== St3gal4 – CMP-N-acetylneuraminate-beta-galactosamide-alpha-2,3-sialyltransferase 4 in Mus musculus ==

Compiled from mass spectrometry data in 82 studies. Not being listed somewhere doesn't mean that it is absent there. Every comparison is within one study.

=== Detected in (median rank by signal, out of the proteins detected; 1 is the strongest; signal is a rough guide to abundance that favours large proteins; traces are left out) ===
- small intestine epithelium; #370 of 4200 (2 studies, 220 to 520)
- submandibular gland; #360 of 3900 (1 study)
- sublingual gland; #370 of 3900 (1 study)
- colon epithelium (Mus musculus with Citrobacter rodentium); #850 of 6300 (1 study)
- intestinal epithelial cells; #1000 of 7300 (1 study)
- colon epithelial cells; #1100 of 5800 (4 studies, 860 to 2000)
- small intestine; #1200 of 6900 (1 study)
- intestinal villus; #470 of 1000 (1 study)
- ileum; #1200 of 6100 (1 study)
- jejunum; #1100 of 4500 (4 studies, 720 to 2300)
- intestine; #1500 of 7600 (3 studies, 1000 to 2600)
- intestinal organoids; #1500 of 4400 (2 studies, 1300 to 1600)
- astrocytes; #2200 of 6200 (1 study)
- distal colon; #2400 of 6000 (1 study)
- peritoneal macrophages; #2600 of 6800 (1 study)
- colon; #2800 of 7500 (5 studies, 2600 to 3400)
- nucleus pulposus; #2300 of 4300 (1 study)
- retina; #2900 of 5900 (2 studies, 1300 to 4500)
- hepatocytes; #3500 of 7100 (2 studies, 2000 to 5000)
- liver endothelial cells; #2700 of 4100 (1 study)
- proximal colon; #3300 of 5900 (1 study)
- B16 cells; #3200 of 5600 (1 study)
- Paneth cells; #3000 of 4600 (1 study)
- liver; #3500 of 6400 (20 studies, middle half 3100 to 4200)
- hepatoma cells; #4100 of 8600 (1 study)
- NIH-3T3 cells; #3500 of 5700 (1 study)
- Neuro-2a cells; #4100 of 7200 (2 studies, 3300 to 4900)
- C2C12 cells; #4300 of 7200 (1 study)
- CD8+ T cells; #4400 of 7300 (2 studies, 4100 to 4700)
- pancreatic cancer cells; #4400 of 7100 (1 study)
- testis; #5000 of 8900 (2 studies, 4200 to 5800)
- blood myeloid cells; #4200 of 6000 (1 study)
- liver sinusoidal endothelial cells; #4400 of 6500 (1 study)
- ovary; #5000 of 7900 (1 study)
- Hepa 1-6 cells; #5200 of 7800 (1 study)
- forebrain; #5100 of 7600 (1 study)
- spinal cord macrophages; #5800 of 8400 (1 study)
- lung; #6100 of 9400 (2 studies, 6100 to 6200)

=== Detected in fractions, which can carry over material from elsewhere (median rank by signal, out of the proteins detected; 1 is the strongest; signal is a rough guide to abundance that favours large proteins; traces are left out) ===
- intestine, integral membranes; #170 of 1900 (1 study)
- intestinal organoids, mitochondria; #580 of 2700 (1 study)
- 8661 pancreatic cancer cells, culture medium; #680 of 2600 (1 study)

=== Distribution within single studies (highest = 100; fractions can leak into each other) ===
- fractions of 4T1 cells: motile vesicles 100, 2800 g pellet 50, small extracellular vesicles 35, blebbisomes 22, down to large extracellular vesicles 17

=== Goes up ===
- secreted proteins in concentrated culture supernatant of mouse 9091 pancreatic cancer cells; trametinib plus nintedanib (3 days) vs untreated: 5.4x (n=3)
- secreted proteins in concentrated culture supernatant of mouse 9091 pancreatic cancer cells; trametinib plus nintedanib (7 days) vs untreated: 10x (n=3)
- mouse Ba/F3 pro-B cells expressing JAK2 V617F; Ybx1 shRNA knockdown vs non-targeting shRNA: 1.7x (n=4)
- isolated colonic epithelial cells of mice; epithelial Dhps deletion vs floxed control, both infected with Citrobacter rodentium: 2.1x (n=3)
- EpCAM+ colonic epithelial cells sorted from distal colon of C57BL/6 mice; wild-type C. rodentium-attached cells (6 dpi) vs uninfected: 1.4x (n=3)
- EpCAM+ colonic epithelial cells sorted from distal colon of C57BL/6 mice; CRM12 C. rodentium-attached cells (6 dpi) vs uninfected: 1.4x (n=3)
- mouse small intestinal organoids grown in culture; hymeglusin vs untreated control: 1.6x (n=3)
- mini-gut organoids grown from mouse Lgr5+ intestinal stem cells in Matrigel; differentiated enterocyte-like state (Wnt inhibition with IWP-2) vs crypt-like state (Wnt stimulation with CHIR99021): 30x (n=3)
- mini-gut organoids grown in Matrigel from mouse Lgr5+ intestinal stem cells; differentiated (Wnt inhibition, IWP-2) vs crypt-like (Wnt stimulation, CHIR99021): 29x (n=3)
- livers of adult female mice after 24 h fasting; hepatocyte Tsc1 knockout with RagA GTP vs wild type: 1.6x (n=4)
- liver of adult male CD2F1 mice; C26 tumour-bearing cachexia vs PBS control, both vehicle-treated: 3.2x (n=4)
- lung tissue of mice; bleomycin-induced fibrosis at day 28 vs healthy day 0: 1.7x (n=4)
- cultured primary mouse mast cells; IgE and IL-4 vs untreated: 1.5x (n=4)
- cultured primary mouse mast cells; IL-4 and IL-33 vs untreated: 1.5x (n=4)
- cultured primary mouse mast cells; IgE, IL-4 and IL-33 vs untreated: 1.9x (n=4)
- pancreas of mice; cerulein-induced acute pancreatitis vs sham: 1.7x (n=6)

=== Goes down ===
- colon of adult C57BL/6 mice; DSS-induced colitis vs healthy control: 2x (n=2)
- distal colon of mice; treated vs untreated: 1.7x (n=8)
- RNA-crosslinked protein interface fraction (OOPS) of mouse iKras pancreatic ductal adenocarcinoma cells; Kras G12D induction (doxycycline 24 h) vs uninduced: 1.7x (n=6)

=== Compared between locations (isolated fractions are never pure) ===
- extracellular vesicles from mouse 4T1 breast cancer cells; MoVes vs small EVs: 3.2x higher (n=3)
- extracellular vesicles from mouse 4T1 breast cancer cells; MoVes vs large EVs: 5.2x higher (n=3)
- Mus musculus; Lgr5-high cells vs Lgr5-low cells: 4.1x lower (n=12)
- Mus musculus; epithelial cell-enriched fraction vs whole jejunum tissue: 2x higher (n=9)

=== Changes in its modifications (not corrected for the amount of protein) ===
- T80 O-GalNAc glycosylation (Q91Y74): submandibular gland of six-month-old female mice; Galnt3 knockout vs wild type: 1.5x lower (n=2)